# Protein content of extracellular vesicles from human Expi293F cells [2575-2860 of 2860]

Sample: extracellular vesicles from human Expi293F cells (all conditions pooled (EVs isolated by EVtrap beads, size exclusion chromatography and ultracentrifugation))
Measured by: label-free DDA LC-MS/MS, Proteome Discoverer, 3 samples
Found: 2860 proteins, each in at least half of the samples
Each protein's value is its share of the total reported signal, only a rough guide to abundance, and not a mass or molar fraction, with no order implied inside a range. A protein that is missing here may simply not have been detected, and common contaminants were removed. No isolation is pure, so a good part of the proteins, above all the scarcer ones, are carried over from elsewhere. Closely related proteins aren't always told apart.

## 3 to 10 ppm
A0A2R8Y600 (COMM domain-containing protein); AAK1 (AP2-associated protein kinase 1) [A0A096LP25]; AARSD1 (Alanyl-tRNA editing protein Aarsd1) [Q9BTE6]: annotated in: cytoplasm; ABCC4 (ATP-binding cassette sub-family C member 4) [O15439]: annotated in: basolateral cell membrane and apical cell membrane; ABCF3 (ATP-binding cassette sub-family F member 3) [Q9NUQ8]; ACP2 (Lysosomal acid phosphatase) [E9PHY0]; ADAMTS19 (A disintegrin and metalloproteinase with thrombospondin motifs 19) [Q8TE59]: annotated in: secreted and extracellular space; ADIPOR1 (Adiponectin receptor protein 1) [Q96A54]: annotated in: cell membrane; AHCYL2 (Adenosylhomocysteinase 3) [Q96HN2]: annotated in: cytoplasm and microsome; AKAP8L (A-kinase anchor protein 8-like) [A0A7P0TAE3]; ANOS1 (Anosmin-1) [P23352]: annotated in: cell membrane and secreted; ANTXR1 (Anthrax toxin receptor 1) [A0A7P0T9B0]; AP1S2 (AP complex subunit sigma) [H0Y673]; APBB1 (Amyloid-beta A4 precursor protein-binding family B member 1) [A0A075B7G8]; ARHGEF7 (Rho guanine nucleotide exchange factor 7) [A0A2R8YG42]; ARID1A (AT-rich interactive domain-containing protein 1A) [H0Y488].
ARRB1 (Beta-arrestin-1) [P49407]: annotated in: cytoplasm and nucleus; ARRB2 (Beta-arrestin-2) [P32121]: annotated in: cytoplasm and nucleus; ASCC3 (Activating signal cointegrator 1 complex subunit 3) [Q8N3C0]: annotated in: nucleus and cytoplasm; ASH2L (Set1/Ash2 histone methyltransferase complex subunit ASH2) [Q9UBL3]: annotated in: nucleus; B4GALT3 (Beta-1,4-galactosyltransferase 3) [O60512]: annotated in: Golgi; BCAS3 (BCAS3 microtubule-associated cell migration factor) [K7ESE9]; BLOC1S2 (Biogenesis of lysosome-related organelles complex 1 subunit 2) [J3QRU7]; BSPRY (B box and SPRY domain-containing protein) [Q5W0U4]: annotated in: cytoplasm and membrane; BUD31 (Protein BUD31 homolog) [P41223]: annotated in: nucleus; C12orf57 (Protein C10) [Q99622]: annotated in: cytoplasm; C17orf75 (Protein Njmu-R1) [Q9HAS0]: annotated in: Golgi and cytoplasmic vesicle; CAMK2G (Calcium/calmodulin-dependent protein kinase) [Q5SWX3]; CANX (Calnexin) [D6RFL1]; CAPG (Macrophage-capping protein) [P40121]: annotated in: nucleus and cytoplasm; CASP3 (Caspase-3) [P42574]: annotated in: cytoplasm; CBR3 (Carbonyl reductase [NADPH] 3) [O75828]: annotated in: cytoplasm.
CBX1 (Chromobox protein homolog 1) [J3KS05]; CC2D1B (Coiled-coil and C2 domain-containing protein 1B) [Q5T0F9]: annotated in: nucleus; CCM2 (Cerebral cavernous malformations 2 protein) [Q9BSQ5]: annotated in: cytoplasm; CCNK (Cyclin-K) [G3V235]; CCNY (Cyclin-Y) [Q8ND76]: annotated in: cell membrane and nucleus; CDC42BPB (Serine/threonine-protein kinase MRCK beta) [Q9Y5S2]: annotated in: cytoplasm and cell membrane; CFAP36 (Cilia- and flagella-associated protein 36) [Q96G28]: annotated in: nucleus and cytoplasm; CHODL (Chondrolectin) [Q9H9P2]: annotated in: cytoplasm and membrane; CLASP1 (CLIP-associating protein 1) [Q7Z460]: annotated in: cytoplasm and cytoskeleton; CLPB (Mitochondrial disaggregase) [Q9H078]: annotated in: mitochondrion; CMSS1 (Protein CMSS1) [C9J384]; CMTR1 (Cap-specific mRNA (nucleoside-2'-O-)-methyltransferase 1) [Q8N1G2]: annotated in: nucleus; CNKSR3 (Connector enhancer of kinase suppressor of ras 3) [Q6P9H4]: annotated in: cytoplasm and apical cell membrane; COLGALT1 (Procollagen galactosyltransferase 1) [Q8NBJ5]: annotated in: endoplasmic reticulum; COMMD1 (COMM domain-containing protein 1) [Q8N668]: annotated in: nucleus and cytoplasm; COMMD10 (COMM domain containing 10, isoform CRA_b) [D6RJ90].
COMMD2 (COMM domain-containing protein 2) [F8WC41]; COMMD5 (COMM domain-containing protein 5) [Q9GZQ3]: annotated in: cytoplasm and nucleus; COX7A2 (Cytochrome c oxidase subunit 7A2, mitochondrial) [P14406]: annotated in: mitochondrion; CRBN (Protein cereblon) [Q96SW2]: annotated in: cytoplasm and nucleus; CTH (Cystathionine gamma-lyase) [P32929]: annotated in: cytoplasm; CXorf38 (Uncharacterized protein CXorf38) [Q8TB03]; DENND6A (Protein DENND6A) [Q8IWF6]: annotated in: recycling endosome and cytoplasm; DESI1 (Desumoylating isopeptidase 1) [Q6ICB0]: annotated in: cytoplasm and nucleus; DHPS (Deoxyhypusine synthase) [P49366]; DVL2 (Segment polarity protein dishevelled homolog DVL-2) [O14641]: annotated in: cell membrane and cytoplasm; EIF2D (Eukaryotic translation initiation factor 2D) [P41214]: annotated in: cytoplasm; ELP2 (Elongator complex protein 2) [Q6IA86]: annotated in: cytoplasm and nucleus; ELP3 (Elongator complex protein 3) [B4DKA4]; EMILIN3 (EMILIN-3) [Q9NT22]: annotated in: secreted and extracellular space; EPHA4 (Ephrin type-A receptor 4) [P54764]: annotated in: cell membrane and cell projection; EPHB3 (Ephrin type-B receptor 3) [P54753]: annotated in: cell membrane and cell projection.
ERBB2 (Receptor protein-tyrosine kinase) [J3QLU9]; ERP44 (Endoplasmic reticulum resident protein 44) [Q9BS26]: annotated in: endoplasmic reticulum; ESYT1 (Extended synaptotagmin-1) [Q9BSJ8]: annotated in: endoplasmic reticulum and cell membrane; EVA1B (Protein eva-1 homolog B) [Q9NVM1]: annotated in: membrane; EXOSC7 (Exosome complex component RRP42) [Q15024]: annotated in: nucleus and nucleolus; FAM114A2 (Protein FAM114A2) [E7ESJ7]; FAM120B (Constitutive coactivator of peroxisome proliferator-activated receptor gamma) [F5GY05]; FAM91A1 (Protein FAM91A1) [Q658Y4]: annotated in: Golgi and cytoplasmic vesicle; FKBP15 (FK506-binding protein 15) [Q5T1M5]: annotated in: cytoplasm and cell projection; FLAD1 (FAD synthase) [Q8NFF5]: annotated in: mitochondrion and cytoplasm; FRS2 (Fibroblast growth factor receptor substrate 2) [Q8WU20]: annotated in: endomembrane system; FUCA1 (Tissue alpha-L-fucosidase) [P04066]: annotated in: lysosome; FYCO1 (FYVE and coiled-coil domain-containing protein 1) [Q9BQS8]: annotated in: cytoplasmic vesicle and autophagosome; GAN (Gigaxonin) [Q9H2C0]: annotated in: cytoplasm and cytoskeleton; GCC2 (GRIP and coiled-coil domain-containing protein 2) [Q8IWJ2]: annotated in: cytoplasm and Golgi; GCFC2 (Intron Large complex component GCFC2) [P16383]: annotated in: nucleus and nucleoplasm.
GIT1 (ARF GTPase-activating protein GIT1) [J3QRU8]; GLCE (D-glucuronyl C5-epimerase) [O94923]: annotated in: Golgi; GPC1 (Glypican-1) [P35052]: annotated in: cell membrane and endosome; GPC6 (Glypican-6) [Q9Y625]: annotated in: cell membrane and secreted; GPRC5B (G-protein coupled receptor family C group 5 member B) [Q9NZH0]: annotated in: cell membrane and cytoplasmic vesicle membrane; GPRIN3 (G protein-regulated inducer of neurite outgrowth 3) [Q6ZVF9]; GRIPAP1 (GRIP1-associated protein 1) [A0A087WT45]; GTF2B (General transcription factor TFIIB) [B1APE1]; GUK1 (Guanylate kinase) [B1ANH2]; HEATR6 (HEAT repeat-containing protein 6) [Q6AI08]; HECTD3 (E3 ubiquitin-protein ligase HECTD3) [Q5T447]: annotated in: cytoplasm and perinuclear region; HIF1AN (Hypoxia-inducible factor 1-alpha inhibitor) [Q9NWT6]: annotated in: nucleus and cytoplasm; HMBS (Hydroxymethylbilane synthase) [F5GY90]; HNRNPH2 (Heterogeneous nuclear ribonucleoprotein H2) [P55795]: annotated in: nucleus and nucleoplasm; HNRNPLL (Heterogeneous nuclear ribonucleoprotein L-like) [Q8WVV9]; HOOK3 (Protein Hook homolog 3) [Q86VS8]: annotated in: cytoplasm and cytoskeleton.
HP1BP3 (Heterochromatin protein 1-binding protein 3) [B0QZK4]; HSPA12A (Heat shock 70 kDa protein 12A) [A0A6I8PIT5]; HTATIP2 (Protein HTATIP2) [Q9BUP3]: annotated in: cytoplasm; INPPL1 (Phosphatidylinositol 3,4,5-trisphosphate 5-phosphatase 2) [A0A0A0MTP6]; KATNB1 (Katanin p80 WD40 repeat-containing subunit B1) [Q9BVA0]: annotated in: cytoplasm and cytoskeleton; KDM3B (Lysine-specific demethylase 3B) [Q7LBC6]: annotated in: nucleus; KHDRBS3 (KH domain-containing, RNA-binding, signal transduction-associated protein 3) [O75525]: annotated in: nucleus; KIAA1549 (UPF0606 protein KIAA1549) [Q9HCM3]: annotated in: membrane and cell projection; KIRREL1 (Kin of IRRE-like protein 1) [Q96J84]: annotated in: cell membrane; KRT18 (Keratin, type I cytoskeletal 18) [P05783]: annotated in: nucleus and cytoplasm; L1RE1 (LINE-1 retrotransposable element ORF1 protein) [Q9UN81]: annotated in: nucleus and nucleolus; LGALSL (Galectin-related protein) [F8WF17]; LPP (Lipoma-preferred partner) [A0A087WZF1]; LRCH2 (Leucine-rich repeat and calponin homology domain-containing protein 2) [Q5VUJ6]; LRFN1 (Leucine-rich repeat and fibronectin type III domain-containing protein 1) [Q9P244]: annotated in: membrane and synapse; LRP1 (Prolow-density lipoprotein receptor-related protein 1) [Q07954]: annotated in: cell membrane and membrane.
LRRC58 (Leucine-rich repeat-containing protein 58) [Q96CX6]; LRRFIP1 (Leucine-rich repeat flightless-interacting protein 1) [Q32MZ4]: annotated in: nucleus and cytoplasm; MAD2L1 (Mitotic spindle assembly checkpoint protein MAD2A) [Q13257]: annotated in: nucleus and chromosome; MAP2K4 (Dual specificity mitogen-activated protein kinase kinase 4) [P45985]: annotated in: cytoplasm and nucleus; MAP2K7 (Dual specificity mitogen-activated protein kinase kinase 7) [O14733]: annotated in: nucleus and cytoplasm; MAP4K5 (Mitogen-activated protein kinase kinase kinase kinase 5) [Q9Y4K4]: annotated in: cytoplasm; MAP7D1 (MAP7 domain-containing protein 1) [H0YF21]; MAPK9 (Stress-activated protein kinase JNK) [J3KNK1]; MARK3 (Non-specific serine/threonine protein kinase) [A0A7I2YQF4]; MDN1 (Midasin) [Q9NU22]: annotated in: nucleus and nucleolus; MED22 (Mediator complex subunit 22) [E7EN96]; MERTK (Receptor protein-tyrosine kinase) [A0A087WZQ5]; METTL3 (N(6)-adenosine-methyltransferase catalytic subunit METTL3) [Q86U44]: annotated in: nucleus and cytoplasm; MICAL3 (F-actin monooxygenase) [A0A5F9ZHV5]; MINDY1 (Ubiquitin carboxyl-terminal hydrolase MINDY-1) [Q8N5J2]; MINK1 (Misshapen-like kinase 1) [Q8N4C8]: annotated in: cytoplasm and postsynaptic density.
MKRN2 (E3 ubiquitin-protein ligase makorin-2) [Q9H000]: annotated in: cytoplasm and nucleus; MPG (3-methyladenine DNA glycosidase) [A2IDA3]; MSI1 (RNA-binding protein Musashi homolog 1) [O43347]: annotated in: cytoplasm and nucleus; MYO1E (Unconventional myosin-Ie) [Q12965]: annotated in: cytoplasm and cytoskeleton; NRN1 (Neuritin) [A0A087WWT2]; NUDT15 (Nucleotide triphosphate diphosphatase NUDT15) [Q9NV35]; NUFIP2 (FMR1-interacting protein NUFIP2) [Q7Z417]: annotated in: nucleus and cytoplasm; NUMB (Protein numb homolog) [P49757]: annotated in: cell membrane and endosome membrane; NUP153 (Nuclear pore complex protein Nup153) [P49790]: annotated in: nucleus and nuclear pore complex; NUP62 (Nuclear pore glycoprotein p62) [M0QXN5]; P4HA1 (Prolyl 4-hydroxylase subunit alpha-1) [P13674]: annotated in: endoplasmic reticulum; PAF1 (RNA polymerase II-associated factor 1 homolog) [Q8N7H5]: annotated in: nucleus; PAFAH1B2 (Platelet-activating factor acetylhydrolase IB subunit alpha2) [P68402]: annotated in: cytoplasm; PDZD11 (PDZ domain-containing protein 11) [Q5EBL8]: annotated in: secreted and cytoplasm; PGAM5 (Serine/threonine-protein phosphatase PGAM5, mitochondrial) [Q96HS1]: annotated in: mitochondrion; PGM2 (Phosphopentomutase) [Q96G03]: annotated in: cytoplasm and cytosol.
PHACTR2 (Phosphatase and actin regulator) [J3KP75]; PHKG2 (Phosphorylase kinase) [J3KNN3]; PIK3C3 (Phosphatidylinositol 3-kinase catalytic subunit type 3) [A8MYT4]; PLA2G4A (Cytosolic phospholipase A2) [P47712]: annotated in: cytoplasm and Golgi; POLB (DNA polymerase beta) [E7EW18]; POLR1A (DNA-directed RNA polymerase subunit) [B9ZVN9]; PPP2R5C (Serine/threonine-protein phosphatase 2A 56 kDa regulatory subunit gamma isoform) [H0YJ75]; PPP3R1 (Calcineurin subunit B type 1) [F6U1T9]; PPP4R1 (Serine/threonine-protein phosphatase 4 regulatory subunit 1) [Q8TF05]; PRUNE1 (Exopolyphosphatase PRUNE1) [Q86TP1]: annotated in: cytoplasm and nucleus; PTER (N-acetyltaurine hydrolase) [Q96BW5]: annotated in: cytoplasm and cytosol; PUS7 (Pseudouridylate synthase 7 homolog) [Q96PZ0]: annotated in: nucleus; RABL6 (Rab-like protein 6) [F2Z2T0]; RAC2 (Ras-related C3 botulinum toxin substrate 2) [P15153]: annotated in: cytoplasm; RALGAPA1 (Ral GTPase-activating protein subunit alpha-1) [A0A1B0GUI1]; RANBP3 (Ran-binding protein 3) [K7EIJ4].
RASA3 (Ras GTPase-activating protein 3) [Q14644]: annotated in: cell membrane; RAVER1 (Ribonucleoprotein PTB-binding 1) [A0A087WZ13]; RBP1 (Retinol-binding protein 1) [A0A0A0MTB9]; RCOR3 (REST corepressor 3) [Q9P2K3]: annotated in: nucleus; RIMOC1 (RAB7A-interacting MON1-CCZ1 complex subunit 1) [A6NDU8]: annotated in: cytoplasm and cytosol; RLIG1 (RNA ligase 1) [Q8N999]; RMC1 (Regulator of MON1-CCZ1 complex) [K7ENL9]; RNASEH2B (Ribonuclease H2 subunit B) [Q5TBB1]: annotated in: nucleus; RNASEH2C (Ribonuclease H2 subunit C) [E9PN81]; ROBO1 (Roundabout homolog 1) [A0A087WZ85]; RPP40 (Ribonuclease P protein subunit p40) [O75818]: annotated in: nucleus and nucleolus; RPRD1A (Regulation of nuclear pre-mRNA domain-containing protein 1A) [Q96P16]: annotated in: nucleus; RSPRY1 (RING finger and SPRY domain-containing protein 1) [H3BQQ7]; SAFB2 (Scaffold attachment factor B2) [Q14151]: annotated in: cytoplasm and nucleus; SAMHD1 (Deoxynucleoside triphosphate triphosphohydrolase SAMHD1) [Q9Y3Z3]: annotated in: nucleus and chromosome; SELENOF (Selenoprotein F) [A0A0J9YX89].
SEPHS2 (Selenide, water dikinase 2) [Q99611]; SEPTIN5 (Septin) [G3XAH0]; SH3KBP1 (SH3 domain-containing kinase-binding protein 1) [Q96B97]: annotated in: cytoplasm and cytoskeleton; SHTN1 (Shootin-1) [A0MZ66]: annotated in: perikaryon and cell projection; SLC2A13 (Proton myo-inositol cotransporter) [Q96QE2]: annotated in: cell membrane; SLC2A3 (Solute carrier family 2, facilitated glucose transporter member 3) [P11169]: annotated in: cell membrane and perikaryon; SLC47A1 (Multidrug and toxin extrusion protein 1) [Q96FL8]: annotated in: cell membrane and apical cell membrane; SMAP2 (Stromal membrane-associated protein 2) [Q8WU79]: annotated in: cytoplasm; SMG9 (Nonsense-mediated mRNA decay factor SMG9) [Q9H0W8]; SNX7 (Sorting nexin-7) [Q9UNH6]: annotated in: early endosome membrane; SNX8 (Sorting nexin-8) [Q9Y5X2]: annotated in: early endosome membrane; SOS1 (Son of sevenless homolog 1) [Q07889]; SPART (Spartin) [Q8N0X7]: annotated in: cytoplasm and midbody; SRRM2 (Serine/arginine repetitive matrix protein 2) [Q9UQ35]: annotated in: nucleus; ST3GAL4 (CMP-N-acetylneuraminate-beta-galactosamide-alpha-2,3-sialyltransferase 4) [A0A7P0RGI5]; STC2 (Stanniocalcin-2) [O76061]: annotated in: secreted.
STRBP (Spermatid perinuclear RNA-binding protein) [Q96SI9]: annotated in: cytoplasm; STRIP1 (Striatin-interacting protein 1) [Q5VSL9]: annotated in: cytoplasm; STX16 (Syntaxin-16) [Q96NX8]; SYT1 (Synaptotagmin-1) [P21579]: annotated in: cytoplasmic vesicle and secretory vesicle membrane; TBC1D9B (TBC1 domain family member 9B) [Q66K14]: annotated in: membrane; TDP2 (Tyrosyl-DNA phosphodiesterase 2) [O95551]: annotated in: nucleus and pml body; TGFBR1 (Receptor protein serine/threonine kinase) [B4DY26]; THADA (tRNA (32-2'-O)-methyltransferase regulator THADA) [Q6YHU6]; THG1L (Probable tRNA(His) guanylyltransferase) [Q9NWX6]: annotated in: cytoplasm and mitochondrion; THOC3 (THO complex subunit 3) [Q96J01]: annotated in: nucleus; THOC6 (THO complex subunit 6) [Q86W42]: annotated in: nucleus; THUMPD3 (tRNA (guanine(6)-N(2))-methyltransferase THUMP3) [Q9BV44]: annotated in: cytoplasm; TIMM50 (Mitochondrial import inner membrane translocase subunit TIM50) [M0R0C3]; TLNRD1 (Talin rod domain-containing protein 1) [Q9H1K6]; TMC7 (Transmembrane channel-like protein 7) [Q7Z402]: annotated in: membrane; TMED9 (Transmembrane emp24 domain-containing protein 9) [Q9BVK6]: annotated in: endoplasmic reticulum and Golgi.
TOM1 (Target of Myb1 membrane trafficking protein) [O60784]: annotated in: cytoplasm and endosome membrane; TPRKB (EKC/KEOPS complex subunit TPRKB) [Q9Y3C4]: annotated in: cytoplasm and cytosol; TRAF2 (TNF receptor-associated factor 2) [Q12933]: annotated in: cytoplasm; TRIM33 (E3 ubiquitin-protein ligase TRIM33) [Q9UPN9]: annotated in: nucleus; TRMT1L (tRNA (guanine(27)-N(2))-dimethyltransferase) [Q7Z2T5]: annotated in: nucleus and nucleolus; TSC22D3 (TSC22 domain family protein 3) [Q99576]: annotated in: cytoplasm and nucleus; TTC33 (Tetratricopeptide repeat protein 33) [Q6PID6]; TTI1 (TELO2-interacting protein 1 homolog) [O43156]: annotated in: cytoplasm; U2SURP (U2 snRNP-associated SURP motif-containing protein) [E7ET15]; UBE3A (Ubiquitin-protein ligase E3A) [A0A6Q8PHE5]; UBR5 (E3 ubiquitin-protein ligase UBR5) [O95071]: annotated in: nucleus and cytoplasm; UBTD1 (Ubiquitin domain-containing protein 1) [Q9HAC8]; UBXN7 (UBX domain-containing protein 7) [O94888]: annotated in: nucleus; USP46 (Ubiquitin carboxyl-terminal hydrolase 46) [P62068]: annotated in: cytoplasm; USP48 (Ubiquitin carboxyl-terminal hydrolase 48) [Q86UV5]: annotated in: cytoplasm and nucleus; USP8 (Ubiquitin carboxyl-terminal hydrolase 8) [P40818]: annotated in: cytoplasm and nucleus.
WASH4P (Putative WAS protein family homolog 4) [A8MWX3]: annotated in: early endosome membrane and recycling endosome membrane; WASHC3 (Coiled-coil domain-containing protein 53) [F5GZ97]; WDR18 (WD repeat-containing protein 18) [K7EML4]; WDR33 (pre-mRNA 3' end processing protein WDR33) [Q9C0J8]: annotated in: nucleus; WDR4 (tRNA (guanine-N(7)-)-methyltransferase non-catalytic subunit WDR4) [P57081]: annotated in: nucleus and chromosome; WDTC1 (WD and tetratricopeptide repeats protein 1) [Q8N5D0]; WNT10B (Protein Wnt-10b) [O00744]: annotated in: secreted and extracellular space; WRNIP1 (ATPase WRNIP1) [Q96S55]: annotated in: nucleus and cytoplasm; XRN1 (5'-3' exoribonuclease 1) [Q8IZH2]: annotated in: cytoplasm; YEATS4 (YEATS domain-containing protein 4) [F8W0J4]; YRDC (Threonylcarbamoyl-AMP synthase) [Q86U90]: annotated in: cytoplasm and mitochondrion; ZCCHC8 (Zinc finger CCHC domain-containing protein 8) [F5GX80].

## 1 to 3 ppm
AAGAB (Alpha- and gamma-adaptin-binding protein p34) [Q6PD74]: annotated in: cytoplasm and cytosol; ANAPC7 (Anaphase-promoting complex subunit 7) [Q9UJX3]: annotated in: cytoplasm and cytoskeleton; ARFGEF3 (Brefeldin A-inhibited guanine nucleotide-exchange protein 3) [Q5TH69]: annotated in: cytoplasm and cytoplasmic vesicle; ARL5A (ADP-ribosylation factor-like protein 5A) [Q9Y689]; ATP11B (Phospholipid-transporting ATPase) [H7C4W6]; BAG5 (BAG family molecular chaperone regulator 5) [Q9UL15]; CAPN7 (Calpain-7) [Q9Y6W3]: annotated in: nucleus; CDC23 (Cell division cycle protein 23 homolog) [Q9UJX2]; CDC34 (Ubiquitin-conjugating enzyme E2 R1) [P49427]: annotated in: cytoplasm and nucleus.
CHRDL1 (Chordin-like protein 1) [Q9BU40]: annotated in: secreted; COASY (Bifunctional coenzyme A synthase) [Q13057]: annotated in: cytoplasm and mitochondrion; DCP1A (mRNA-decapping enzyme 1A) [Q9NPI6]: annotated in: cytoplasm and p-body; DDX19B (ATP-dependent RNA helicase DDX19B) [Q9UMR2]: annotated in: cytoplasm and nucleus; FAM171A1 (Protein FAM171A1) [Q5VUB5]: annotated in: cell membrane; FANCI (Fanconi anemia group I protein) [Q9NVI1]: annotated in: nucleus and cytoplasm; FMNL3 (Formin-like protein 3) [Q8IVF7]: annotated in: cytoplasm and cell membrane; FRYL (Protein furry homolog-like) [A0A2C9F2R7]; FXR2 (RNA-binding protein FXR2) [P51116]: annotated in: cytoplasm and cytoplasmic ribonucleoprotein granule.
GPKOW (G-patch domain and KOW motifs-containing protein) [Q92917]: annotated in: nucleus; HMOX2 (Heme oxygenase 2) [I3L4P8]; HPF1 (Histone PARylation factor 1) [Q9NWY4]: annotated in: chromosome and nucleus; ICAM1 (Intercellular adhesion molecule 1) [K7EKL8]; IQCB1 (IQ calmodulin-binding motif-containing protein 1) [Q15051]: annotated in: cytoplasm and cytoskeleton; IRF2BP1 (Interferon regulatory factor 2-binding protein 1) [Q8IU81]: annotated in: nucleus; MAP2K3 (Dual specificity mitogen-activated protein kinase kinase 3) [P46734]; MSH6 (DNA mismatch repair protein Msh6) [P52701]: annotated in: nucleus and chromosome; MTA3 (Metastasis-associated protein MTA3) [E9PCS8].
MTMR9 (Myotubularin-related protein 9) [Q96QG7]: annotated in: cytoplasm and cell projection; NAA16 (N-alpha-acetyltransferase 16, NatA auxiliary subunit) [Q6N069]; NUP133 (Nuclear pore complex protein Nup133) [Q8WUM0]: annotated in: nucleus and nuclear pore complex; NUP50 (Nuclear pore complex protein Nup50) [Q9UKX7]: annotated in: nucleus and nuclear pore complex; OXR1 (Oxidation resistance protein 1) [C9JY63]; PACSIN1 (Protein kinase C and casein kinase substrate in neurons protein 1) [Q9BY11]: annotated in: cytoplasm and cell projection; PCDH9 (PCDH9 protein) [B7ZM79]; PEX5 (Peroxisomal targeting signal 1 receptor) [P50542]: annotated in: cytoplasm and cytosol; PLCB4 (1-phosphatidylinositol 4,5-bisphosphate phosphodiesterase beta-4) [Q15147]: annotated in: cell membrane.
PRXL2A (Peroxiredoxin-like 2A) [Q9BRX8]: annotated in: cytoplasm and secreted; PTPN6 (Tyrosine-protein phosphatase non-receptor type 6) [P29350]: annotated in: cytoplasm and nucleus; PTPRZ1 (Protein-tyrosine-phosphatase) [A0A494C0U4]; SEPTIN3 (Neuronal-specific septin-3) [A0A2R8Y4H2]; SNAP91 (Clathrin coat assembly protein AP180) [O60641]: annotated in: cell membrane and membrane; SRPK2 (SRSF protein kinase 2) [P78362]: annotated in: cytoplasm and nucleus; TRAF6 (TNF receptor-associated factor 6) [Q9Y4K3]: annotated in: cytoplasm and cell cortex; TUBGCP3 (Gamma-tubulin complex component 3) [Q96CW5]: annotated in: cytoplasm and cytoskeleton; UEVLD (Ubiquitin-conjugating enzyme E2 variant 3) [Q8IX04].
WDR41 (WD repeat-containing protein 41) [Q9HAD4]: annotated in: cytoplasm; WSCD1 (Sialate:O-sulfotransferase 1) [Q658N2]: annotated in: Golgi; XPR1 (Solute carrier family 53 member 1) [Q9UBH6]: annotated in: cell membrane; ZFR (Zinc finger RNA-binding protein) [Q96KR1]: annotated in: nucleus and cytoplasm; ZZEF1 (Zinc finger ZZ-type and EF-hand domain-containing protein 1) [O43149].